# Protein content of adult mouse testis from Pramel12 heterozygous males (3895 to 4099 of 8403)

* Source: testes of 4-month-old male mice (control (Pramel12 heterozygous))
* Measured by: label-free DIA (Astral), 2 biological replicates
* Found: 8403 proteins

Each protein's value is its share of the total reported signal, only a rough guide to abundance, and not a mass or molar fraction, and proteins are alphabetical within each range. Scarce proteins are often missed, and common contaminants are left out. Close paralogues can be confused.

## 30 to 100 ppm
Aak1; Abhd11; Abhd14a; Abi1; Actr5; Afm; Agfg2; Akap10; Akr1c18; Aldh18a1; Amz2; Ankle2; Ankrd45; Arfgef1; Arhgap18; Arhgef6; Baz2a; Bola1; Borcs6; Brd8; C4bpa.
Camlg; Cc2d1b; Ccdc12; Cd46; Cd59b; Cfap90; Cnbd2; Cnot2; Cnot4; Coa3; Col15a1; Cpped1; Crkl; Ctdp1; Ctsa; Cylc2; Dcaf6; Dcun1d3; Ddb2; Diaph2; Dmxl2.
Dnaaf19; Dym; Efcab2; Efhb; Ehhadh; Eif1b; Eif4e2; Eipr1; Enkur; Entpd4; Exoc6b; FAM120A; Fam135a; Fhip2b; Fn1; Gale; Gde1; Gemin2; Gfer; Gid8; Gja1.
Gmpr; Gnai3; Grn; Gtpbp1; H1-7; Haghl; Hebp2; Hgh1; Hook2; Hsph1; Immp2l; IntS13; Ints7; Ip6k1; Ipo13; Iqank1; Iqcb1; Iqcg; Isca1; Isg15; Itgb5.
Kcmf1; Kif2b; Lars2; Ldah; Lgals8; Lmod1; Lsm14b; Maged1; Magi3; Magt1; Map2; Mier1; Mns1; Mrpl17; Mrpl21; Mrps17; Mt1; Mtfr1l; Mtmr2; Myadm; Myh7.
Myo1b; Naa30; Nbr1; Ndc80; Nelfa; Nfkbib; Nktr; Nol8; Nsmce3; Nup210; Nxt1; Osbp2; Papln; Pdcd2l; Pex5; Pik3c3; Pik3r4; Pin4; Pkn2; Plgrkt; Plpp3.
Pold2; Polr2j; Ppp1r13l; Ppp4r2; Ppwd1; Prkaa1; Prr15; Psmd10; Ptk2; Ptpn2; Pts; Pycr3; Rab23; Rab24; Rab3a; Rabep2; Rabggtb; Reps1; Retreg3; Rint1; Rnf151.
Rnf213; Rnf214; Rnf220; Rnf25; Rp2; Rps6ka5; Samd4b; Samd8; Sbf1; Sclt1; Sdcbp; Selenoh; Septin8; Sgpp1; Slc25a18; Slc25a24; Slc33a1; Slc39a11; Slc7a8; Slit3; Smap1.
Smarce1; Snap29; Spmip7; Spmip9; Ssr3; Strn3; Susd3; Taf5; Tbcd; Thada; Timm23; Tmem65; Tmem89; Tmod2; Toe1; Top3b; Trim32; Trmt1l; Trp53i11; Tti2; Ttll10.
Txn2; Txnl4a; Ube2b; Ube2e1; Ube2e2; Ubxn7; Usp10; Usp28; Vps26b; Wdhd1; Wdr64; Xdh; Xylb; Zc3hc1; Zftraf1; Zfyve19.